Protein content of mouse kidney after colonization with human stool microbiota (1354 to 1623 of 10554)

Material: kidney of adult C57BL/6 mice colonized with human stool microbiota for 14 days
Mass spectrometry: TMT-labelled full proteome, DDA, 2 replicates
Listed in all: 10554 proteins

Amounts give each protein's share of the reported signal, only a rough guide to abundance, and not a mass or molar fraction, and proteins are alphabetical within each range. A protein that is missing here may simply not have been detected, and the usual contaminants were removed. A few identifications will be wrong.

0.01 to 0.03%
gene	protein name
Abcb7	Iron-sulfur clusters transporter ABCB7, mitochondrial
Abcb8	Mitochondrial potassium channel ATP-binding subunit
Ablim1	Actin-binding LIM protein 1
Acnat1	Acyl-coenzyme A amino acid N-acyltransferase 1
Add3	Gamma-adducin
Adrm1	Proteasomal ubiquitin receptor ADRM1
Ahsa1	Activator of 90 kDa heat shock protein ATPase homolog 1
Akap12	A-kinase anchor protein 12
Apmap	Adipocyte plasma membrane-associated protein
Arhgap5	Rho GTPase-activating protein 5
Arpc1b	Actin-related protein 2/3 complex subunit 1B
As3mt	Arsenite methyltransferase
Atad1	Outer mitochondrial transmembrane helix translocase
Atp5mg	ATP synthase F(0) complex subunit g, mitochondrial
Atp6v0c	V-type proton ATPase 16 kDa proteolipid subunit c
Atp6v1g1	V-type proton ATPase subunit G 1
Bin1	Myc box-dependent-interacting protein 1
C5	Complement C5
Capn1	Calpain-1 catalytic subunit
Cars1	Cysteine--tRNA ligase, cytoplasmic
Ccdc90b	Coiled-coil domain-containing protein 90B, mitochondrial
Ccdc93	Coiled-coil domain-containing protein 93
Cfl2	Cofilin-2
Cgn	Cingulin
Chmp4b	Charged multivesicular body protein 4b
Cnn3	Calponin-3
Cops2	COP9 signalosome complex subunit 2
Cops5	COP9 signalosome complex subunit 5
Coro7	Coronin-7
Cpne3	Copine-3
Cpt1b	Carnitine O-palmitoyltransferase 1, muscle isoform
Cul4b	Cullin-4B
Cul5	Cullin-5
Cyp27a1	Sterol 26-hydroxylase, mitochondrial
Dcps	m7GpppX diphosphatase
Ddc	Aromatic-L-amino-acid decarboxylase
Decr2	Peroxisomal 2,4-dienoyl-CoA reductase [(3E)-enoyl-CoA-producing]
Dek	Protein DEK
Des	Desmin
Diaph1	Protein diaphanous homolog 1
Dlg1	Disks large homolog 1
Dmxl1	DmX-like protein 1
Dnajc11	DnaJ homolog subfamily C member 11
Dnajc8	DnaJ homolog subfamily C member 8
Dock9	Dedicator of cytokinesis protein 9
Efl1	Elongation factor-like GTPase 1
Eif3b	Eukaryotic translation initiation factor 3 subunit B
Eps15	Epidermal growth factor receptor substrate 15
Erbin	Erbin
Etf1	Eukaryotic peptide chain release factor subunit 1
Exoc4	Exocyst complex component 4
Farsa	Phenylalanine--tRNA ligase alpha subunit
Fdx1	Adrenodoxin, mitochondrial
Flot1	Flotillin-1
Ftl1	Ferritin light chain 1
Fubp1	Far upstream element-binding protein 1
Fxr1	RNA-binding protein FXR1
G3bp2	Ras GTPase-activating protein-binding protein 2
Gda	Guanine deaminase
Gfpt1	Glutamine--fructose-6-phosphate aminotransferase [isomerizing] 1
Gnai2	Guanine nucleotide-binding protein G(i) subunit alpha-2
Gpt	Alanine aminotransferase 1
Gpt2	Alanine aminotransferase 2
Gripap1	GRIP1-associated protein 1
Gsto1	Glutathione S-transferase omega-1
Gtf2i	General transcription factor II-I
Gusb	Beta-glucuronidase
Hgs	Hepatocyte growth factor-regulated tyrosine kinase substrate
Hnrnpa0	Heterogeneous nuclear ribonucleoprotein A0
Hnrnpul1	Heterogeneous nuclear ribonucleoprotein U-like protein 1
Ighm	Immunoglobulin heavy constant mu
Impdh2	Inosine-5'-monophosphate dehydrogenase 2
Inpp5f	Phosphatidylinositide phosphatase SAC2
Ipo7	Importin-7
Itsn2	Intersectin-2
Lama4	Laminin subunit alpha-4
Larp1	La-related protein 1
Lims1	LIM and senescent cell antigen-like-containing domain protein 1
Lrrc47	Leucine-rich repeat-containing protein 47
Lrrc59	Leucine-rich repeat-containing protein 59
Man2a1	Alpha-mannosidase 2
Me3	NADP-dependent malic enzyme, mitochondrial
Mecr	Enoyl-[acyl-carrier-protein] reductase, mitochondrial
Mrps22	Small ribosomal subunit protein mS22
Mta2	Metastasis-associated protein MTA2
Mtap	S-methyl-5'-thioadenosine phosphorylase
Mtch1	Mitochondrial carrier homolog 1
Myef2	Myelin expression factor 2
Nccrp1	F-box only protein 50
Ncln	BOS complex subunit NCLN
Nop56	Nucleolar protein 56
Npl	N-acetylneuraminate lyase
Nqo2	Ribosyldihydronicotinamide dehydrogenase [quinone]
Osbpl6	Oxysterol-binding protein-related protein 6
Oxnad1	Oxidoreductase NAD-binding domain-containing protein 1
Pabpc4	Polyadenylate-binding protein
Pafah2	Platelet-activating factor acetylhydrolase 2, cytoplasmic
Parp1	Poly [ADP-ribose] polymerase 1
Pdcd5	Programmed cell death protein 5
Pdk2	[Pyruvate dehydrogenase (acetyl-transferring)] kinase isozyme 2, mitochondrial
Pdxk	Pyridoxal kinase
Pfkl	ATP-dependent 6-phosphofructokinase, liver type
Plcb1	1-phosphatidylinositol 4,5-bisphosphate phosphodiesterase beta-1
Plin4	Perilipin-4
Pmpcb	Mitochondrial-processing peptidase subunit beta
Pnpla8	Calcium-independent phospholipase A2-gamma
Ppa1	Inorganic pyrophosphatase
Prrc2a	Protein PRRC2A
Psmb7	Proteasome subunit beta type-7
Pura	Transcriptional activator protein Pur-alpha
Pxmp4	Peroxisomal membrane protein 4
Rad23b	UV excision repair protein RAD23 homolog B
Rcc1	Regulator of chromosome condensation
Rmdn1	Regulator of microtubule dynamics protein 1
Rmdn3	Regulator of microtubule dynamics protein 3
Rps26	Small ribosomal subunit protein eS26
Rtn3	Reticulon-3
Ryr2	Ryanodine receptor 2
S100a13	Protein S100-A13
Scamp3	Secretory carrier-associated membrane protein 3
Scyl2	SCY1-like protein 2
Sec22b	Vesicle-trafficking protein SEC22b
Septin2	Septin-2
Serpina1b	Alpha-1-antitrypsin 1-2
Serpinb1a	Leukocyte elastase inhibitor A
Serpinb6	Serpin B6
Sf3a1	Splicing factor 3A subunit 1
Slc12a6	Solute carrier family 12 member 6
Slc25a21	Mitochondrial 2-oxodicarboxylate carrier
Slc67a1	Solute carrier family 22 member 18
Slc8a1	Sodium/calcium exchanger 1
Sltm	SAFB-like transcription modulator
Spg7	Mitochondrial inner membrane m-AAA protease component paraplegin
Srp54	Signal recognition particle subunit SRP54
Srpra	Signal recognition particle receptor subunit alpha
Srsf1	Serine/arginine-rich splicing factor 1
Stxbp2	Syntaxin-binding protein 2
Supt16h	FACT complex subunit SPT16
Synpo	Synaptopodin
Taco1	Translational activator of cytochrome c oxidase 1
Tbca	Tubulin-specific chaperone A
Tbrg4	FAST kinase domain-containing protein 4
Tmem30a	Cell cycle control protein 50A
Tmod2	Tropomodulin-2
Tmpo	Lamina-associated polypeptide 2, isoforms alpha/zeta
Tnr	Tenascin-R
Tpd52l2	Tumor protein D54
Trim25	E3 ubiquitin/ISG15 ligase TRIM25
Txnl1	Thioredoxin-like protein 1
Uba2	SUMO-activating enzyme subunit 2
Ubtf	Nucleolar transcription factor 1
Ufd1	Ubiquitin recognition factor in ER-associated degradation protein 1
Umod	Uromodulin
Upb1	Beta-ureidopropionase
Usp47	Ubiquitin carboxyl-terminal hydrolase 47
Usp7	Ubiquitin carboxyl-terminal hydrolase 7
Vps13a	Intermembrane lipid transfer protein VPS13A
Vps26b	Vacuolar protein sorting-associated protein 26B
Washc5	WASH complex subunit 5
Ywhah	14-3-3 protein eta
Zzef1	Zinc finger ZZ-type and EF-hand domain-containing protein 1

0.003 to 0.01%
gene name	protein name
Acbd5	Acyl-CoA-binding domain-containing protein 5
Acp1	Low molecular weight phosphotyrosine protein phosphatase
Acp6	Lysophosphatidic acid phosphatase type 6
Afm	Afamin
Agk	Acylglycerol kinase, mitochondrial
Akr1e2	1,5-anhydro-D-fructose reductase
Alad	Delta-aminolevulinic acid dehydratase
Alpl	Alkaline phosphatase, tissue-nonspecific isozyme
Anks4b	Ankyrin repeat and SAM domain-containing protein 4B
Aoc3	Amine oxidase [copper-containing] 3
Api5	Apoptosis inhibitor 5
Arhgef7	Rho guanine nucleotide exchange factor 7
Atp5mk	ATP synthase F(0) complex subunit k, mitochondrial
Bclaf1	Bcl-2-associated transcription factor 1
Ca1	Carbonic anhydrase 1
Capg	Macrophage-capping protein
Cask	Peripheral plasma membrane protein CASK
Caskin1	Caskin-1
Cav1	Caveolin-1
Ckap4	Cytoskeleton-associated protein 4
Clip2	CAP-Gly domain-containing linker protein 2
Clptm1	Putative lipid scramblase CLPTM1
Cmas	N-acylneuraminate cytidylyltransferase
Cox6a1	Cytochrome c oxidase subunit 6A1, mitochondrial
Csrp1	Cysteine and glycine-rich protein 1
Dbnl	Drebrin-like protein
Eif2a	Eukaryotic translation initiation factor 2A
Eif3h	Eukaryotic translation initiation factor 3 subunit H
Exoc2	Exocyst complex component 2
Exoc8	Exocyst complex component 8
Fdxr	NADPH:adrenodoxin oxidoreductase, mitochondrial
Folh1	Glutamate carboxypeptidase 2
Gak	Cyclin-G-associated kinase
Gfm2	Ribosome-releasing factor 2, mitochondrial
Git1	ARF GTPase-activating protein GIT1
Golga2	Golgin subfamily A member 2
Golga3	Golgin subfamily A member 3
Gopc	Golgi-associated PDZ and coiled-coil motif-containing protein
Heatr5b	HEAT repeat-containing protein 5B
Hspb1	Heat shock protein beta-1
Jup	Junction plakoglobin
Kmo	Kynurenine 3-monooxygenase
Lars2	Probable leucine--tRNA ligase, mitochondrial
Man1a1	Mannosyl-oligosaccharide 1,2-alpha-mannosidase IA
Mapre1	Microtubule-associated protein RP/EB family member 1
Mpst	3-mercaptopyruvate sulfurtransferase
Mri1	Methylthioribose-1-phosphate isomerase
Mrpl11	Large ribosomal subunit protein uL11m
Mrpl12	Large ribosomal subunit protein bL12m
Mrps25	Small ribosomal subunit protein mS25
Mtrex	Exosome RNA helicase MTR4
Nubpl	Iron-sulfur cluster transfer protein NUBPL
Nup93	Nuclear pore complex protein Nup93
Osbp	Oxysterol-binding protein 1
Pcmt1	Protein-L-isoaspartate(D-aspartate) O-methyltransferase
Pcyt2	Ethanolamine-phosphate cytidylyltransferase
Pgam2	Phosphoglycerate mutase 2
Pnpt1	Polyribonucleotide nucleotidyltransferase 1, mitochondrial
Polr2a	DNA-directed RNA polymerase II subunit RPB1
Ppcs	Phosphopantothenate--cysteine ligase
Ppm1a	Protein phosphatase 1A
Prkcd	Protein kinase C delta type
Prodh2	Hydroxyproline dehydrogenase
Prrc1	Protein PRRC1
Psip1	PC4 and SFRS1-interacting protein
Psmb6	Proteasome subunit beta type-6
Psmd8	26S proteasome non-ATPase regulatory subunit 8
Pyroxd2	Pyridine nucleotide-disulfide oxidoreductase domain-containing protein 2
Rab1b	Ras-related protein Rab-1B
Rab2a	Ras-related protein Rab-2A
Rab3gap1	Rab3 GTPase-activating protein catalytic subunit
Rab3gap2	Rab3 GTPase-activating protein non-catalytic subunit
Rab6a	Ras-related protein Rab-6A
Rabgap1	Rab GTPase-activating protein 1
Rabl6	Rab-like protein 6
Rbm47	RNA-binding protein 47
Rheb	GTP-binding protein Rheb
Rpl38	Large ribosomal subunit protein eL38
Rps14	Small ribosomal subunit protein uS11
Rps27	Small ribosomal subunit protein eS27
Rps28	Small ribosomal subunit protein eS28
Rps6ka1	Ribosomal protein S6 kinase alpha-1
Rtn4	Reticulon-4
RTRAF	RNA transcription, translation and transport factor protein
Ruvbl2	RuvB-like 2
Sec63	Translocation protein SEC63 homolog
Septin8	Septin-8
Serpinf2	Alpha-2-antiplasmin
Slc23a1	Solute carrier family 23 member 1
Slc25a22	Mitochondrial glutamate carrier 1
Slc5a10	Sodium/mannose cotransporter SLC5A10
Slc5a2	Sodium/glucose cotransporter 2
Slco1a6	Solute carrier organic anion transporter family member 1A6
Slmap	Sarcolemmal membrane-associated protein
Smarca5	SWI/SNF-related matrix-associated actin-dependent regulator of chromatin subfamily A member 5
Snrpd2	Small nuclear ribonucleoprotein Sm D2
Snx27	Sorting nexin-27
Snx9	Sorting nexin-9
Srrm2	Serine/arginine repetitive matrix protein 2
Strap	Serine-threonine kinase receptor-associated protein
Stt3a	Dolichyl-diphosphooligosaccharide--protein glycosyltransferase subunit STT3A
Tcof1	Treacle protein
Thop1	Thimet oligopeptidase
Tmed10	Transmembrane emp24 domain-containing protein 10
Tmt1b	Thiol S-methyltransferase TMT1B
Trappc8	Trafficking protein particle complex 8
Txnrd2	Thioredoxin reductase 2, mitochondrial
Usp10	Ubiquitin carboxyl-terminal hydrolase 10
Vbp1	Prefoldin subunit 3